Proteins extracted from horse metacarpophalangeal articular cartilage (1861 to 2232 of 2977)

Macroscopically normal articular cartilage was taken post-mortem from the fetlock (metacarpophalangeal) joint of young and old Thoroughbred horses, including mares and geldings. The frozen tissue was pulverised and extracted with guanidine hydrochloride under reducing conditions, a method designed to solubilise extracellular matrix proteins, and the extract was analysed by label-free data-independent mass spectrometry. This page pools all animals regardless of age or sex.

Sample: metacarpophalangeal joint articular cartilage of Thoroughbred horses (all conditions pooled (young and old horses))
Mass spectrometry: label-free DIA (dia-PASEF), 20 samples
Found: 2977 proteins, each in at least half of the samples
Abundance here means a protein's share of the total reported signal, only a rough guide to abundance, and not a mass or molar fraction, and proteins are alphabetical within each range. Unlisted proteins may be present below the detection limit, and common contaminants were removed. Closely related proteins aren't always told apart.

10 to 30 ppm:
Gene	Description
AASS	Aminoadipate-semialdehyde synthase
ABCC1	Multidrug resistance-associated protein 1
ABCE1	ATP binding cassette subfamily E member 1
ABCF2	ATP binding cassette subfamily F member 2
ABCF3	ATP binding cassette subfamily F member 3
ACADM	Medium-chain specific acyl-CoA dehydrogenase, mitochondrial
ACTL6A	Actin like 6A
ADPRH	ADP-ribosylarginine hydrolase
AGO3	Protein argonaute-3
AK2	Adenylate kinase 2, mitochondrial
AKT1	RAC-alpha serine/threonine-protein kinase
ALKBH5	RNA demethylase ALKBH5
AMACR	Alpha-methylacyl-CoA racemase
AP1G1	AP-1 complex subunit gamma
AP1S2	AP complex subunit sigma
APIP	Methylthioribulose-1-phosphate dehydratase
APOB	Apolipoprotein B
APOO	MICOS complex subunit
ARB2A	Family with sequence similarity 172 member A
ARFGAP3	ADP-ribosylation factor GTPase-activating protein 3
ARSB	Arylsulfatase B
ATG7	Ubiquitin-like modifier-activating enzyme ATG7
ATP2A2	Calcium-transporting ATPase
ATP5IF1	ATPase inhibitor, mitochondrial
ATP6V0D1	ATPase H+ transporting V0 subunit d1
ATP6V1H	V-type proton ATPase subunit H
B3GAT3	Galactosylgalactosylxylosylprotein 3-beta-glucuronosyltransferase
BAZ1B	Bromodomain adjacent to zinc finger domain 1B
BIN1	Bridging integrator 1
BOLA1	BolA family member 1
BPHL	Biphenyl hydrolase like
BPNT2	Golgi-resident adenosine 3',5'-bisphosphate 3'-phosphatase
BRAF	non-specific serine/threonine protein kinase
BROX	BRO1 domain-containing protein BROX
C1QBP	Complement component 1 Q subcomponent-binding protein, mitochondrial
C1R	complement subcomponent C1r
C1S	Complement C1s
C6	Complement component C6
CAB39	Calcium binding protein 39
CACYBP	Calcyclin-binding protein
CARM1	Histone-arginine methyltransferase CARM1
CARS1	Cysteine--tRNA ligase, cytoplasmic
CAST	Calpastatin
CC2D1A	Coiled-coil and C2 domain containing 1A
CCAR1	Cell division cycle and apoptosis regulator 1
CD2AP	CD2 associated protein
CD63	Tetraspanin
CDK5RAP3	CDK5 regulatory subunit associated protein 3
CDO1	Cysteine dioxygenase
CEMIP2	Cell migration inducing hyaluronidase 2
CFAP20	Cilia- and flagella-associated protein 20
CGNL1	Cingulin like 1
CHMP4A	Charged multivesicular body protein 4A
CHRAC1	Chromatin accessibility complex subunit 1
CHTOP	Chromatin target of PRMT1
CKAP5	Cytoskeleton associated protein 5
CLASP2	Cytoplasmic linker associated protein 2
CNBP	CCHC-type zinc finger nucleic acid binding protein
CNNM3	Metal transporter
CNNM4	Metal transporter
COASY	Coenzyme A synthase
COL4A1	Collagen type IV alpha 1 chain
COL8A1	Collagen type VIII alpha 1 chain
COMMD5	COMM domain-containing protein 5
COMMD9	COMM domain containing 9
COPS3	COP9 signalosome complex subunit 3
CPSF7	Cleavage and polyadenylation specific factor 7
CRTAP	Cartilage associated protein
CSNK2B	Casein kinase II subunit beta
CTBP1	C-terminal binding protein 1
CTSF	Cathepsin F
CUL3	Cullin 3
CXorf38	Chromosome X open reading frame 38
DAB2	DAB adaptor protein 2
DAG1	Dystroglycan 1
DDX39A	RNA helicase
DDX46	ATP-dependent RNA helicase
DENND10	DENN domain containing 10
DERA	deoxyribose-phosphate aldolase
DIP2B	Disco interacting B
DLD	Dihydrolipoyl dehydrogenase
DLST	Dihydrolipoyllysine-residue succinyltransferase component of 2-oxoglutarate dehydrogenase complex, mitochondrial
DNAJB11	DnaJ homolog subfamily B member 11
DNAJC3	DnaJ homolog subfamily C member 3
DNM1L	Dynamin-1-like protein
DOK1	Docking protein 1
DRG1	Developmentally regulated GTP binding protein 1
DSG1	Desmoglein 1
DUSP3	protein-serine/threonine phosphatase
DUT	Deoxyuridine 5'-triphosphate nucleotidohydrolase
DYNC1LI1	Dynein light intermediate chain
DYNC1LI2	Dynein light intermediate chain
EBNA1BP2	EBNA1 binding protein 2
ECMX	Extracellular matrix protein X-linked
EGFR	Receptor protein-tyrosine kinase
EIF2B4	Translation initiation factor eIF-2B subunit delta
EIF3L	Eukaryotic translation initiation factor 3 subunit L
EIF4G2	Eukaryotic translation initiation factor 4 gamma 2
EIF4G3	Eukaryotic translation initiation factor 4 gamma 3
EIF5B	Eukaryotic translation initiation factor 5B
ELOA	Elongin-A
EMC2	ER membrane protein complex subunit 2
EMILIN2	Elastin microfibril interfacer 2
EML2	EMAP like 2
EPN1	Epsin 1
EPS15	Epidermal growth factor receptor pathway substrate 15
ERI3	ERI1 exoribonuclease family member 3
ETFB	Electron transfer flavoprotein subunit beta
F10	Coagulation factor X
FASN	Fatty acid synthase
FBP1	Fructose-1,6-bisphosphatase 1
FBXO22	FIST C-domain domain-containing protein
FCSK	Fucose kinase
FGF7	Fibroblast growth factor
FKBP5	peptidylprolyl isomerase
FSCN1	Fascin
FZD7	Frizzled class receptor 7
G6PC1	Amine oxidase
GALNT16	Polypeptide N-acetylgalactosaminyltransferase
GCSH	Glycine cleavage system H protein
GDF1	Growth differentiation factor 1
GLB1L	Galactosidase beta 1 like
GLRX	Glutaredoxin-1
GLS	glutaminase
GMFB	Glia maturation factor
GNAO1	Guanine nucleotide-binding protein G(o) subunit alpha
GNE	Glucosamine (UDP-N-acetyl)-2-epimerase/N-acetylmannosamine kinase
GNMT	Glycine N-methyltransferase
GNS	N-acetylglucosamine-6-sulfatase
GOLGA3	Golgin A3
GOLGB1	Golgin B1
GOLM1	Golgi membrane protein 1
GON7	GON7 subunit of KEOPS complex
GPC6	Glypican 6
GPLD1	Phosphatidylinositol-glycan-specific phospholipase D
GRB2	Growth factor receptor bound protein 2
GREM2	Gremlin
GRHPR	Glyoxylate and hydroxypyruvate reductase
GRK5	G protein-coupled receptor kinase
GSTZ1	maleylacetoacetate isomerase
GYS1	Glycogen [starch] synthase
HABP2	Hyaluronan binding protein 2
HBS1L	HBS1-like protein
HEBP1	Heme-binding protein 1
HM13	Histocompatibility minor 13
HMGA1	High mobility group protein HMG-I/HMG-Y
HNRNPA0	Heterogeneous nuclear ribonucleoprotein A0
HPCAL1	Hippocalcin-like protein 1
HSD17B4	Hydroxysteroid 17-beta dehydrogenase 4
HYOU1	Hypoxia up-regulated protein 1
IDH3B	Isocitrate dehydrogenase
IDH3G	Isocitrate dehydrogenase
IGF2	Insulin-like growth factor 2
IGFALS	Insulin like growth factor binding protein acid labile subunit
IGSF10	Immunoglobulin superfamily member 10
IKBIP	IKBKB interacting protein
INF2	Inverted formin 2
IPO7	Importin 7
IQSEC1	IQ motif and Sec7 domain ArfGEF 1
ITCH	E3 ubiquitin-protein ligase
ITGA10	Integrin subunit alpha 10
ITIH5	Inter-alpha-trypsin inhibitor heavy chain 5
ITM2C	Integral membrane protein 2C
IWS1	Interacts with SUPT6H, CTD assembly factor 1
KLC1	Kinesin light chain
KYAT1	Kynurenine aminotransferase 1
LAMA5	Laminin subunit alpha 5
LAMTOR2	Late endosomal/lysosomal adaptor, MAPK and MTOR activator 2
LARP1	La ribonucleoprotein 1, translational regulator
LCMT1	Leucine carboxyl methyltransferase 1
LGALSL	Galectin
LIG3	DNA ligase
LIMCH1	LIM and calponin homology domains 1
LMNB1	Lamin B1
LNPK	Endoplasmic reticulum junction formation protein lunapark
LOC100050322	Glutathione S-transferase theta-1
LOC100052586	Tubulin gamma chain
LOC100053583	Prealbumin-like fold domain-containing protein
LOC100058979	Proteasome assembly chaperone 2
LOC100061787	Carbonyl reductase (NADPH)
LOC100063059	Chemokine interleukin-8-like domain-containing protein
LOC100066977	HhH-GPD domain-containing protein
LOC100630489	C-X-C motif chemokine
LOC106783161	Sushi domain-containing protein
LOC111767785	NADH dehydrogenase [ubiquinone] 1 alpha subcomplex subunit 2
LONP1	Lon protease homolog, mitochondrial
LUC7L	LUC7 like
LYAR	Ly1 antibody reactive
LZTFL1	Leucine zipper transcription factor-like protein 1
MACROD1	Mono-ADP ribosylhydrolase 1
MAGT1	Magnesium transporter protein 1
MAN1A1	alpha-1,2-Mannosidase
MAP1B	Microtubule associated protein 1B
MAPK9	Stress-activated protein kinase JNK
MAPRE3	Microtubule associated protein RP/EB family member 3
MARS1	Methionine--tRNA ligase, cytoplasmic
MATN1	Matrilin 1
MMP19	Matrix metallopeptidase 19
MNDA	Myeloid cell nuclear differentiation antigen
MOB4	MOB-like protein phocein
MOGS	Mannosyl-oligosaccharide glucosidase
MPP1	55 kDa erythrocyte membrane protein
MTMR10	Myotubularin related protein 10
MVP	Major vault protein
MYBBP1A	MYB binding protein 1a
MYH14	Myosin heavy chain 14
MYO1E	Myosin IE
MYO6	Unconventional myosin-VI
NAA15	N-alpha-acetyltransferase 15, NatA auxiliary subunit
NCK2	Cytoplasmic protein
NECAP2	NECAP endocytosis associated 2
NEK7	NEK6-subfamily protein kinase
NEK9	non-specific serine/threonine protein kinase
NELFE	Negative elongation factor E
NFKB1	Nuclear factor NF-kappa-B p105 subunit
NGLY1	Peptide-N(4)-(N-acetyl-beta-glucosaminyl)asparagine amidase
NHLRC3	NHL repeat containing 3
NIF3L1	NIF3-like protein 1
NIFK	Nucleolar protein interacting with the FHA domain of MKI67
NOP2	NOP2 nucleolar protein
NPLOC4	NPL4 homolog, ubiquitin recognition factor
NRBP1	Nuclear receptor binding protein 1
NSUN2	tRNA (cytosine(34)-C(5))-methyltransferase
NT5DC1	5'-nucleotidase domain containing 1
NUMB	Protein numb homolog
NUP93	Nuclear pore complex protein Nup93
NXN	Nucleoredoxin
OCIAD2	OCIA domain containing 2
OGDH	2-oxoglutarate dehydrogenase complex component E1
OSBPL9	Oxysterol-binding protein
OSTF1	Osteoclast-stimulating factor 1
OXR1	Oxidation resistance 1
PABPN1	Poly(A) binding protein nuclear 1
PAIP1	Poly(A) binding protein interacting protein 1
PAM	Peptidylglycine alpha-amidating monooxygenase
PCNA	Proliferating cell nuclear antigen
PCSK6	Proprotein convertase subtilisin/kexin type 6
PCYT1B	choline-phosphate cytidylyltransferase
PDE6D	Retinal rod rhodopsin-sensitive cGMP 3',5'-cyclic phosphodiesterase subunit delta
PFDN5	Prefoldin subunit 5
PGM2L1	Phosphoglucomutase 2 like 1
PHKA1	Phosphorylase b kinase regulatory subunit
PHKB	Phosphorylase b kinase regulatory subunit
PIN4	Peptidyl-prolyl cis-trans isomerase
PIP4K2A	Phosphatidylinositol 5-phosphate 4-kinase type-2 alpha
PIR	Pirin
PLEKHA5	Pleckstrin homology domain containing A5
PLOD3	procollagen-lysine 5-dioxygenase
PNPO	pyridoxal 5'-phosphate synthase
PPCS	Phosphopantothenoylcysteine synthetase
PPFIBP1	PPFIA binding protein 1
PPIC	Peptidyl-prolyl cis-trans isomerase
PPIG	peptidylprolyl isomerase
PPM1A	Protein phosphatase 1A
PPM1B	protein-serine/threonine phosphatase
PPME1	Protein phosphatase methylesterase 1
PPP2CB	Serine/threonine-protein phosphatase
PPP2R5A	Serine/threonine-protein phosphatase 2A 56 kDa regulatory subunit
PRKACA	cAMP-dependent protein kinase catalytic subunit alpha
PRKAR2A	cAMP-dependent protein kinase type II-alpha regulatory subunit
PRKD1	Serine/threonine-protein kinase
PRPF38A	Pre-mRNA-splicing factor 38A
PRPF6	Pre-mRNA-processing factor 6
PRRC1	Proline rich coiled-coil 1
PSMD2	26S proteasome non-ATPase regulatory subunit 2
PSMD6	26S proteasome non-ATPase regulatory subunit 6
PSME2	Proteasome activator complex subunit 2
PSPC1	Paraspeckle component 1
PTPN23	Protein tyrosine phosphatase non-receptor type 23
PTPRG	protein-tyrosine-phosphatase
RAB8B	Ras-related protein Rab-8B
RABEP2	Rab GTPase-binding effector protein 2
RABGGTA	Geranylgeranyl transferase type-2 subunit alpha
RAD21	RAD21 cohesin complex component
RAE1	Rae1 protein homolog
RALA	RAS like proto-onco A
RANGAP1	Ran GTPase activating protein 1
RASA3	RAS p21 protein activator 3
RBKS	Ribokinase
RBM4B	RNA binding motif protein 4B
RBMS1	RNA binding motif single stranded interacting protein 1
RCC2	Regulator of chromosome condensation 2
RCN1	Reticulocalbin 1
RCN2	Reticulocalbin 2
REELD1	Reeler domain containing 1
RFLNA	Refilin A
RFTN2	Raftlin family member 2
RHOG	Ras homolog family member G
RNASEK	Chromosome 17 open reading frame 49
RNMT	mRNA cap guanine-N7 methyltransferase
RO60	Ro60, Y RNA binding protein
ROR2	Receptor tyrosine kinase like orphan receptor 2
RTN4	Reticulon
RWDD1	RWD domain containing 1
S100A12	Protein S100
SART3	Spliceosome associated factor 3, U4/U6 recycling protein
SCRIB	Scribble planar cell polarity protein
SDC2	Syndecan
SDR39U1	Short chain dehydrogenase/reductase family 39U member 1
SEC24A	SEC24 homolog A, COPII coat complex component
SEPTIN6	Septin
SERPINA10	Serpin family A member 10
SERPINB12	Serpin family B member 12
SFRP5	Secreted frizzled related protein 5
SGK3	Serum/glucocorticoid regulated kinase family member 3
SH3GL2	SH3 domain containing GRB2 like 2, endophilin A1
SH3GLB1	Endophilin-B1
SH3GLB2	Endophilin-B2
SLC12A4	Solute carrier family 12 member 4
SLC25A11	Mitochondrial 2-oxoglutarate/malate carrier protein
SLC25A12	Solute carrier family 25 member 12
SLC25A13	Solute carrier family 25 member 13
SLC38A3	Solute carrier family 38 member 3
SLC4A1	Anion exchange protein
SLTM	SAFB like transcription modulator
SMARCC2	SWI/SNF related, matrix associated, actin dependent regulator of chromatin subfamily c member 2
SMS	Spermine synthase
SMU1	WD40 repeat-containing protein SMU1
SNAP23	Synaptosomal-associated protein
SNRNP200	U5 small nuclear ribonucleoprotein 200 kDa helicase
SNRNP40	Small nuclear ribonucleoprotein U5 subunit 40
SNX27	Sorting nexin 27
SNX4	Sorting nexin 4
SORD	Sorbitol dehydrogenase
SOX5	SRY-box transcription factor 5
SPRYD7	SPRY domain-containing protein 7
SQOR	Sulfide quinone oxidoreductase
SRP72	Signal recognition particle subunit SRP72
STAU1	Staufen double-stranded RNA binding protein 1
STRN	Striatin
STX12	Syntaxin 12
SUN1	Sad1 and UNC84 domain containing 1
SURF2	Surfeit 2
SYNPO	Synaptopodin
TANGO2	Transport and golgi organization 2 homolog
TBC1D4	TBC1 domain family member 4
TERF2	Telomeric repeat binding factor 2
TIAL1	TIA1 cytotoxic granule associated RNA binding protein like 1
TLN2	Talin 2
TMEM33	Transmembrane protein 33
TMOD3	Tropomodulin 3
TNPO2	Transportin 2
TOLLIP	Toll interacting protein
TOP2B	DNA topoisomerase 2
TOR1A	Torsin-1A
TPP2	Tripeptidyl-peptidase 2
TPR	Nucleoprotein TPR
TPST2	Protein-tyrosine sulfotransferase
TRNT1	tRNA nucleotidyl transferase 1
TSPAN6	Tetraspanin
TUFM	Elongation factor Tu
TWF2	Twinfilin actin binding protein 2
TXNIP	Thioredoxin-interacting protein
TXNRD3	thioredoxin-disulfide reductase
UBE2O	Ubiquitin conjugating enzyme E2 O
UBE2Z	Ubiquitin-conjugating enzyme E2 Z
UBLCP1	Ubiquitin-like domain-containing CTD phosphatase 1
UBQLN1	Ubiquilin 1
UBXN1	UBX domain protein 1
UCHL1	Ubiquitin carboxyl-terminal hydrolase isozyme L1
UGGT1	UDP-glucose glycoprotein glucosyltransferase 1
UQCRC2	Ubiquinol-cytochrome c reductase core protein 2
USO1	General vesicular transport factor p115
VAPA	Vesicle-associated membrane protein-associated protein A
VEGFB	Platelet-derived growth factor (PDGF) family profile domain-containing protein
VPS36	Vacuolar protein-sorting-associated protein 36
VWA5A	von Willebrand factor A domain containing 5A
WASL	WASP like actin nucleation promoting factor
WDR82	WD repeat domain 82
WNT11	Protein Wnt
YTHDC1	YTH domain-containing family protein
ZFYVE21	Zinc finger FYVE-type containing 21